Homo sapiens GGT5, Glutathione hydrolase 5 proenzyme

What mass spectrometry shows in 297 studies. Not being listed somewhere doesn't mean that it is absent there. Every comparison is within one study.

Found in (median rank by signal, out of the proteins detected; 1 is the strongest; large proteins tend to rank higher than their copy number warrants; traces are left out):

bile duct — #210 of 4600 (1 study)
pericytes (Homo sapiens with Severe acute respiratory syndrome coronavirus 2) — #280 of 6500 (1 study)
pericytes — #290 of 6500 (1 study)
kidney tubules — #270 of 5000 (1 study)
pericytes (Homo sapiens with Human immunodeficiency virus 1 with Severe acute respiratory syndrome coronavirus 2) — #370 of 6500 (1 study)
adrenal gland — #360 of 6300 (3 studies, 260 to 460)
craniopharyngioma — #310 of 3600 (1 study)
temporal artery — #390 of 4200 (1 study)
adrenal medulla — #300 of 2400 (1 study)
jejunal mucosa — #530 of 6400 (1 study)
kidney cortex — #490 of 4600 (2 studies, 430 to 550)
synovial fibroblasts — #580 of 6000 (1 study)
skull bone marrow — #520 of 4300 (1 study)
kidney — #400 of 2500 (9 studies, middle half 290 to 570)
thoracic aorta — #720 of 6800 (1 study)
dental pulp — #280 of 870 (1 study)
aortic valve — #600 of 3800 (1 study)
dermis — #460 of 2300 (3 studies, 450 to 810)
kidney tubulointerstitium — #870 of 6800 (1 study)
carotid artery — #490 of 2200 (1 study)
pelvis bone marrow — #800 of 5500 (1 study)
iris — #570 of 2800 (1 study)
pancreatic tumor — #780 of 5100 (4 studies, 660 to 900)
synovial membrane — #920 of 7000 (1 study)
olfactory mucosa — #660 of 3300 (1 study)
thyroid gland — #750 of 4000 (3 studies, 670 to 1100)
internal thoracic artery endothelial cells — #670 of 3000 (1 study)
liver — #840 of 4700 (21 studies, middle half 720 to 1000)
trigeminal ganglion — #600 of 2300 (1 study)
pancreatic tumor stroma — #560 of 1900 (1 study)
pancreatic neuroendocrine neoplasm — #1100 of 7000 (1 study)
tubulointerstitium — #470 of 1300 (1 study)
uterosacral ligament — #390 of 870 (1 study)
HepaRG cells — #620 of 2200 (3 studies, 300 to 810)
mitral valve — #580 of 1900 (2 studies, 370 to 800)
occipital artery — #880 of 4200 (1 study)
vertebra — #1000 of 5700 (1 study)
glomerulus — #760 of 2900 (2 studies, 560 to 960)
arterial media — #370 of 670 (1 study)
skull — #940 of 4200 (2 studies, 870 to 1000)
nasal mucosa — #710 of 2400 (2 studies, 460 to 960)
skeletal muscle myotubes — #850 of 3400 (2 studies, 690 to 1000)
subcutaneous adipose tissue — #820 of 3100 (4 studies, 670 to 1200)
breast — #760 of 2600 (5 studies, 410 to 2600)
pelvis — #1100 of 5400 (1 study)
myospheres — #780 of 2500 (1 study)
mammary gland — #490 of 950 (1 study)
epiretinal membrane — #550 of 1200 (1 study)
meninges — #870 of 2800 (2 studies, 820 to 920)
valve interstitial cells — #1500 of 7600 (1 study)
endothelial colony forming cells — #1600 of 8300 (1 study)
brown adipocytes — #980 of 3100 (1 study)
paraganglioma — #1000 of 3500 (1 study)
liver metastasis — #1500 of 7000 (1 study)
glomeruli — #1100 of 3800 (2 studies, 850 to 1400)
myocardium — #1400 of 6000 (1 study)
thyroid — #830 of 1900 (3 studies, 480 to 920)
decidua — #830 of 1900 (1 study)
right atrial appendage — #1200 of 3900 (1 study)
skin — #1200 of 3600 (6 studies, 700 to 2600)
gastric tumor stroma — #760 of 1500 (1 study)
cardiac microtissues — #1000 of 2800 (1 study)
visceral adipose tissue — #930 of 2300 (3 studies, 650 to 1000)
ileum — #1200 of 3500 (1 study)
medulloblastoma — #1700 of 7700 (2 studies, 1400 to 2100)
right ventricle myocardium — #1000 of 2600 (1 study)
exocrine pancreas parenchyma — #1500 of 5900 (1 study)
cholangiocytes — #1700 of 7500 (1 study)
tonsil — #1200 of 3600 (2 studies, 890 to 1500)
pancreas — #1400 of 4500 (5 studies, 1200 to 3100)
pancreatic stroma — #900 of 2000 (1 study)
rectal cancer — #1300 of 4000 (1 study)
motor cortex — #1100 of 3000 (1 study)
colon submucosa/wall — #1100 of 3000 (1 study)
muscle-tendon tissue — #1100 of 3000 (1 study)
melanoma — #1600 of 6100 (2 studies, 1500 to 1800)
hCMEC/D3 cells — #1500 of 5500 (2 studies, 59 to 3000)
vertebra bone marrow — #1500 of 5400 (1 study)
pancreatic islets — #1500 of 4700 (3 studies, 1100 to 3100)
prostate — #1100 of 2500 (2 studies, 920 to 1300)
dermal microvascular endothelial cells — #1800 of 6500 (1 study)
medulloblastoma tumor — #2100 of 8300 (1 study)
lymph node — #1000 of 2000 (1 study)
urinary bladder — #1600 of 4600 (1 study)
femoral artery — #1400 of 3600 (1 study)
urine — #1000 of 1900 (2 studies, 740 to 1300)
high-grade glioma — #1400 of 3500 (2 studies, 1100 to 1600)
right atrium — #1700 of 5200 (2 studies)
spleen — #1400 of 3200 (1 study)
lung microvascular endothelial cells — #1700 of 4600 (1 study)
lung tumor — #1700 of 4700 (5 studies, 990 to 2200)
duodenum — #970 of 1500 (1 study)
infrarenal aorta — #1200 of 2300 (1 study)
heart left ventricle — #1900 of 5500 (3 studies, 1500 to 2300)
fibroblastic foci — #1300 of 2700 (1 study)
appendix — #1200 of 2000 (1 study)
glioblastoma — #2100 of 6400 (3 studies, 1300 to 2200)
lung — #1800 of 4700 (7 studies, 800 to 3300)
metastatic pancreatic ductal adenocarcinoma tumor — #2200 of 7000 (1 study)
breast tumor — #1500 of 3200 (5 studies, 1300 to 1700)
myotubes — #1300 of 2300 (2 studies, 1200 to 1300)
carotid atherosclerotic plaque — #1800 of 4400 (1 study)
interventricular septum — #2000 of 5400 (1 study)
head and neck squamous cell carcinoma tumor — #2600 of 9200 (1 study)
myoblasts — #1200 of 2000 (1 study)
left ventricle — #2000 of 5000 (5 studies, 1600 to 3100)
HUVEC — #2400 of 7500 (4 studies, 1700 to 3700)
coronary artery smooth muscle cells — #1700 of 3600 (2 studies, 1200 to 2200)
brain endothelial cells — #2600 of 8500 (1 study)
heart — #1900 of 4300 (2 studies, 1400 to 2300)
seminal vesicle — #1200 of 1800 (1 study)
intestine — #1400 of 2200 (1 study)
liver spheroids — #2300 of 5900 (1 study)
Burkitt lymphoma tumor — #2100 of 4900 (1 study)
pancreatic tumor epithelium — #1700 of 3200 (1 study)
left ventricle myocardium — #1600 of 2700 (2 studies, 1300 to 1800)
bone marrow mesenchymal stromal cells — #2200 of 4800 (2 studies, 1600 to 2700)
sonicate fluid — #1600 of 2700 (1 study)
left atrial appendage — #1500 of 2200 (1 study)
exocrine pancreas — #2600 of 6700 (1 study)
substantia nigra — #2200 of 5000 (2 studies, 1900 to 2600)
hepatic stellate cells — #2500 of 6400 (1 study)
brain — #2300 of 5100 (3 studies, 2100 to 2400)
honeycomb cyst airway — #1900 of 3500 (1 study)
kidney endothelial cells — #3000 of 8500 (1 study)
glioblastoma tumor — #1800 of 3100 (1 study)
colon — #2200 of 4400 (6 studies, 1400 to 2600)
EOL-1 cells — #2500 of 5900 (1 study)
oral squamous cell carcinoma — #2200 of 4600 (1 study)
colon mucosa — #2100 of 3700 (4 studies, 1900 to 2200)
coronary artery endothelial cells — #1900 of 3100 (1 study)
TEX cells — #2800 of 6800 (1 study)
aortic smooth muscle cells — #2500 of 5300 (1 study)
choroid plexus organoids — #2700 of 6300 (1 study)
left atrium — #2500 of 5300 (1 study)
lung endothelial cells — #3200 of 8500 (1 study)
adipocytes — #1900 of 3000 (1 study)
tumor — #2800 of 6200 (1 study)
white matter — #2100 of 3600 (1 study)
DKFZ-BT66 cells — #2700 of 5700 (1 study)
aortic endothelial cells — #3300 of 8600 (1 study)
liver sinusoidal endothelial cells — #3000 of 6800 (1 study)
mesenchymal stem cells — #3100 of 7200 (2 studies, 2400 to 3800)
EA.hy926 cells — #3300 of 7900 (2 studies, 2400 to 4200)
brainstem — #2300 of 4000 (1 study)
adipose-derived stem cells — #2100 of 3100 (1 study)
cardiac fibroblasts — #2100 of 3200 (2 studies, 1700 to 2500)
colorectal tumor — #2400 of 4000 (5 studies, 1700 to 3500)
frontal cortex — #2400 of 4100 (1 study)
cardiac endothelial cells — #3500 of 8400 (1 study)
liver endothelial cells — #3500 of 8400 (1 study)
soleus muscle — #2400 of 3600 (1 study)
blood outgrowth endothelial cells — #3600 of 8300 (1 study)
kidney tubular epithelial cells — #3800 of 9200 (1 study)
ovarian tumor — #3300 of 6800 (2 studies, 3100 to 3500)
umbilical vein endothelial cells — #3100 of 5900 (3 studies, 2000 to 3600)
hepatocytes — #2800 of 4500 (1 study)
lentoid bodies — #3900 of 8700 (1 study)
MDA-MB-231 cells — #4200 of 9300 (4 studies, 3000 to 6300)
iPSC-derived cardiomyocytes — #3500 of 6500 (1 study)
DKFZ-BT40 cells — #3300 of 5600 (1 study)
cerebral cortex — #3400 of 5600 (3 studies, 2200 to 3400)
esophagus — #3100 of 4700 (2 studies, 2400 to 3900)
prefrontal cortex — #4300 of 8500 (1 study)
ME-1 cells — #3500 of 5800 (1 study)
cultured adipocytes — #3900 of 6000 (1 study)
brain microvascular endothelial cells — #4300 of 6500 (2 studies, 3600 to 4900)
midbrain organoids — #4200 of 6300 (1 study)
AML cells — #4100 of 6000 (1 study)
KBM-7 cells — #5000 of 7500 (1 study)
1321N1 cells — #6800 of 11000 (1 study)
MDA-MB-468 cells — #7200 of 11000 (1 study)

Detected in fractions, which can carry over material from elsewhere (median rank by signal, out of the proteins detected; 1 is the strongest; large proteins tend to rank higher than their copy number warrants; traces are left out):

cerebral cortex, microvessels — #110 of 6100 (1 study)
pancreatic stellate cells, cell surface — #140 of 1800 (1 study)
aortic valve, extracellular vesicles — #130 of 900 (1 study)
bone marrow, extracellular vesicles — #150 of 950 (1 study)
brain microvessels, microvessels — #250 of 1600 (1 study)
MDA-MB-231 cells, cell surface — #130 of 450 (1 study)
glomerulus, cellular fraction — #300 of 2300 (1 study)
cerebrospinal fluid, extracellular vesicles — #140 of 470 (1 study)
liver, microsomes — #420 of 3800 (1 study)
cardiac progenitor cells, extracellular vesicles — #230 of 1100 (1 study)
liver, low-speed pellet — #510 of 3600 (1 study)
lung, extracellular vesicles — #360 of 1800 (1 study)
white matter, extracellular vesicles — #540 of 3500 (1 study)
kidney tubulointerstitium, cellular fraction — #430 of 2000 (1 study)
breast adipose tissue, extracellular vesicles — #560 of 2300 (1 study)
vascular smooth muscle cells, extracellular vesicles — #780 of 3900 (1 study)
metastatic melanoma tissue, extracellular vesicles — #1000 of 6000 (1 study)
spinal cord, synaptoneurosomes — #1100 of 5500 (1 study)
plasma cells, cell surface — #930 of 3500 (1 study)
BEAS-2B cells, cytoplasm — #1000 of 3800 (1 study)
engineered vascular tissue, soluble extract — #1700 of 8100 (1 study)

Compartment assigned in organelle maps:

plasma membrane — liver, SGBS adipocytes, SGBS preadipocytes

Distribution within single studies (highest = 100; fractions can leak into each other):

hCMEC/D3 cells plasma membrane 100, hCMEC/D3 cells crude membranes 54, HBMEC/ciB cells plasma membrane 23, HBMEC/ciB cells crude membranes 15
HCC1187 cells 100, SK-BR-3 cells 62, HCC1954 cells 59, HCC70 cells 38, down to MCF7 cells 18
HCC1143 cells 100, MDA-MB-157 cells 86, HCC38 cells 28, SUM149PT cells 24, down to MCF7 cells 17
EOL-1 cells 100, ME-1 cells 48, MM1 cells 17, MOLM-13 cells 14, down to SKM-1 cells 8
COG-LL-394h cells 100, NALL-1 cells 74, MHH-CALL-4 cells 35, SUP-B15 cells 17, down to PF-382 cells 2
HUVEC 100, iPSC-derived endothelial cells 15
stromal vascular fraction 100, white adipose tissue 45, adipocytes 6
fractions of MDA-MB-231 cells: small extracellular vesicles 100, large extracellular vesicles 95, motile vesicles 84, blebbisomes 32

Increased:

term vs second trimester gestation, in extracellular vesicles isolated from human amniotic fluid: 9.1× (n=6)
Alzheimer's disease vs age-matched controls, in angular gyrus of human brain, sarkosyl-insoluble fraction: 1.8× (n=44)
osteogenic induction for 14 days vs growth medium (day 0), mock control cells, in human ASC/TERT1 adipose-derived mesenchymal stem cells carrying an empty vector: 4.3× (n=3)
osteogenic induction for 14 days vs growth medium (day 0), control shRNA cells, in human ASC/TERT1 adipose-derived mesenchymal stem cells carrying a control shRNA vector: 2.4× (n=3)
SARS-CoV-2 infection vs mock, in primary human brain astrocytes cultured from healthy cortical tissue: 1.7× (n=3)
HIV-1 and SARS-CoV-2 co-infection vs mock, in primary human brain astrocytes cultured from healthy cortical tissue: 1.6× (n=3)
adipogenic differentiation (14 days) vs undifferentiated, in human bone marrow-derived mesenchymal stromal cells expanded in culture: 30× (n=5)
inflamed Crohn's disease vs non-IBD control, in colon mucosa from surgical resections of humans: 1.7× (n=8)
colorectal cancer vs adenoma, in colorectal carcinoma tissue vs colorectal adenoma tissue: 2.3× (n=30)
FBL knockdown vs scrambled control, 96 h, in cultured human cells: 1.4× (n=3)
STM METTL3 inhibitor vs DMSO, in cultured human cells: 2.2× (n=4)
middle-dose deoxynivalenol vs DMSO vehicle, in differentiated human HepaRG hepatocyte-like cells: 1.8× (n=4)
high-dose deoxynivalenol vs DMSO vehicle, in differentiated human HepaRG hepatocyte-like cells: 2.4× (n=4)
day 1 vs day 0 of neuronal differentiation, in H9 human embryonic stem cells differentiating into induced neurons by NGN2 induction: 55× (n=2)
day 2 vs day 0 of neuronal differentiation, in H9 human embryonic stem cells differentiating into induced neurons by NGN2 induction: 59× (n=2)
day 4 vs day 0 of neuronal differentiation, in H9 human embryonic stem cells differentiating into induced neurons by NGN2 induction: 94× (n=2)
day 6 vs day 0 of neuronal differentiation, in H9 human embryonic stem cells differentiating into induced neurons by NGN2 induction: 46× (n=2); this study has 3 more such comparisons
day 7 of neuronal induction vs undifferentiated iPSCs, in human iPSC-derived cells carrying doxycycline-inducible NGN2, cultured feeder-free: quantified only in Day 7 neurons (n=3)
day 14 of neuronal induction vs undifferentiated iPSCs, in human iPSC-derived cells carrying doxycycline-inducible NGN2, cultured feeder-free: quantified only in Day 14 neurons (n=3)
aneurysm tissue without thrombus vs control aorta, in infrarenal abdominal aorta tissue from human adults: 2.1× (n=5)
TNFα and IL-1β stimulation (14 days) vs unstimulated, in small extracellular vesicles from the supernatant of human iPSC-derived astrocytes: quantified only in TNFα+IL-1β D14 (n=5)
day 3 of neuronal differentiation vs undifferentiated iPSCs, in human KOLF2.1J iPSCs differentiated into neurons in culture: quantified only in day 3 (n=5)
diabetic kidney disease vs non-diseased kidney, in formalin-fixed paraffin-embedded kidney explant tissue from humans: 1.9× (n=5)
differentiation day 1 (24 h) vs proliferating myoblasts (day -1), in immortalized human KM155C25 skeletal muscle satellite cells: 1.5× (n=3)
differentiation day 2 (48 h) vs proliferating myoblasts (day -1), in immortalized human KM155C25 skeletal muscle satellite cells: 1.5× (n=3)
differentiation day 3 (72 h) vs proliferating myoblasts (day -1), in immortalized human KM155C25 skeletal muscle satellite cells: 1.5× (n=3)
differentiation day 4 (96 h) vs proliferating myoblasts (day -1), in immortalized human KM155C25 skeletal muscle satellite cells: 1.5× (n=3)
severe alcohol-related hepatitis vs healthy liver, in RIPA-soluble protein fraction of human liver tissue: 3.3× (n=11)
alcohol-related cirrhosis vs healthy liver, in RIPA-soluble protein fraction of human liver tissue: 3× (n=11)
severe alcohol-related hepatitis vs healthy liver, in RIPA-insoluble protein fraction of human liver tissue: 3.2× (n=11)
idiopathic pulmonary fibrosis vs control, in lung tissue biopsies from adult patients: 2.8× (n=11)
CL1-5 cell line vs CL1-0 cell line, in membrane proteins from human lung adenocarcinoma cell lines: quantified only in CL1-5 (n=3)
cisplatin-resistant vs cisplatin-sensitive, in human MDA-MB-231 triple-negative breast cancer cells: 1.5× (n=3)
day 2 vs day 0 of adipogenic induction, no inhibitor, in human mesenchymal stem cells during induced adipogenic differentiation: 2.5× (n=3)
day 10 vs day 1 of differentiation, without IGF1, in primary human myotubes differentiated in culture from skeletal muscle myoblasts in serum-free medium: 3.1× (n=4)
IFN-γ (24 h) vs no IFN-γ, both with PTP4A1 siRNA, in human NCI-H1944 lung adenocarcinoma cells: 1.3× (n=3)
IFN-γ (48 h) vs no IFN-γ, both with PTP4A1 siRNA, in human NCI-H1944 lung adenocarcinoma cells: 1.4× (n=3)
pancreatic ductal adenocarcinoma vs normal, in formalin-fixed paraffin-embedded pancreas tissue from people: 2.3× (n=9)
Sertoli cell only syndrome vs obstructive azoospermia with normal spermatogenesis, in formalin-fixed paraffin-embedded testis biopsies from men with azoospermia: 1.8× (n=9)
severe obesity vs non-obese controls, in visceral abdominal adipose tissue of adults: 1.8× (n=16)

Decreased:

adrenocortical tumour vs normal adrenal tissue, in adrenal gland tissue from children: 5× (n=32)
triple-negative breast tumor vs matched adjacent non-tumor tissue, in surgically resected breast tissue from patients with triple-negative breast cancer: 2.6× (n=9)
invasive carcinoma vs FOXJ1-negative epithelium, in laser-microdissected epithelial cells from human fallopian tube lesions and high-grade serous carcinoma: 1.7× (n=6)
gefitinib-resistant HCC827/GR vs parental HCC827, in human HCC827 lung adenocarcinoma cells: quantified only in HCC827 parental (n=3)
hepatocellular carcinoma tumor vs adjacent non-tumor tissue, in liver tissue from patients with hepatocellular carcinoma: 5.7× (n=124)
hepatocellular carcinoma vs intrahepatic cholangiocarcinoma on normal liver, in fresh-frozen tumour tissue from patients with liver or bile duct cancers: 3.1× (n=6)
hepatocellular carcinoma tumor vs matched adjacent non-tumor tissue, in liver tissue of hepatocellular carcinoma patients: 2.5× (n=8)
hepatocellular carcinoma tumor vs adjacent non-tumorous liver, in immune cell-depleted cell pellets (tumor, hepatocyte and stromal cells) from liver tissue of patients with hepatocellular carcinoma: 1.8× (n=29)
large cell carcinoma vs adenocarcinoma, in early-stage non-small cell lung cancer tumours: 1.3× (n=22)
large cell neuroendocrine carcinoma vs adenocarcinoma, in early-stage non-small cell lung cancer tumours: 1.4× (n=10)
PLXNB2 siRNA knockdown vs control siRNA, both as clusters, in human MDA-MB-231 breast cancer cells: 1.7× (n=3)
M1 polarization (LPS + IFN-gamma) vs M2 polarization (IL-4 + IL-13), in in vitro polarized macrophages derived from blood monocytes of healthy donors: 2.9× (n=3)
IGF1 supplementation vs none, day 5 of differentiation, in primary human myotubes differentiated in culture from skeletal muscle myoblasts in serum-free medium: 2× (n=4)
IGF1 supplementation vs none, day 7 of differentiation, in primary human myotubes differentiated in culture from skeletal muscle myoblasts in serum-free medium: 2.1× (n=4)
IGF1 supplementation vs none, day 8 of differentiation, in primary human myotubes differentiated in culture from skeletal muscle myoblasts in serum-free medium: 2× (n=4)
IGF1 supplementation vs none, day 9 of differentiation, in primary human myotubes differentiated in culture from skeletal muscle myoblasts in serum-free medium: 2.8× (n=4)
IGF1 supplementation vs none, day 10 of differentiation, in primary human myotubes differentiated in culture from skeletal muscle myoblasts in serum-free medium: 2.3× (n=4)
12 h after enzymatic dissociation vs undissociated monolayer, in human induced pluripotent stem cell-derived retinal pigment epithelium monolayers: 1.4× (n=3)
48 h after enzymatic dissociation vs undissociated monolayer, in human induced pluripotent stem cell-derived retinal pigment epithelium monolayers: 2.1× (n=3)
7 days after wounding vs 1 day after wounding, in full-thickness skin biopsies from leg wounds of healthy older adults: 1.5× (n=14)
oscillatory shear stress vs static, in human umbilical vein endothelial cells (HUVEC) cultured under flow or static conditions: 1.6× (n=4)
fibroid vs myometrium, in uterine fibroid tissue from women undergoing surgery vs uterine myometrium tissue from women undergoing surgery for uterine fibroids: 1.3× (n=39)

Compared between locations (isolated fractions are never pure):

primary adipocytes vs stromal vascular fraction, in Homo sapiens: 12× lower (n=7)
P1 subpopulation vs unfractionated bulk sEVs, in Homo sapiens cardiac progenitor cells extracellular vesicles: 1.7× higher (n=4)
P2 subpopulation vs unfractionated bulk sEVs, in Homo sapiens cardiac progenitor cells extracellular vesicles: 2× higher (n=4)
P3 vs P2 subpopulation, in small extracellular vesicles from human cardiac progenitor cell cultures, SEC-separated: 2.3× lower (n=4)
isolated cerebral vessels vs bulk cortical tissue, in cortical brain tissue of healthy adult humans: 46× higher (n=4)
tumor cell regions vs cancer-associated fibroblast regions, in Homo sapiens: 2.4× lower (n=3)
yellow vs red HAVOC partition, in FFPE IDH-wild-type glioblastoma tissue sections: 1.5× higher (n=3)
HBMEC/ciB vs hCMEC/D3 plasma membrane, in Homo sapiens plasma membrane: 4× lower (n=3)
plasma membrane vs crude membrane in hCMEC/D3 cells, in Homo sapiens hCMEC/D3 cells: 1.7× higher (n=3)
immortalized HCMEC/D3 cells vs primary HBMVEC, in Homo sapiens: 2.4× higher (n=3)
HUVECs vs iPSCs, in Homo sapiens: quantified only in HUVEC (n=3)
stroma vs tumor epithelium, in Homo sapiens: 5.3× higher (n=15)
subacromial bursa vs supraspinatus tendon, in Homo sapiens: 1.8× higher (n=7)
visceral vs subcutaneous adipose tissue, in Homo sapiens: 1.8× lower (n=32)
whole adipose tissue vs stromal vascular fraction, in Homo sapiens: 2.1× lower (n=7)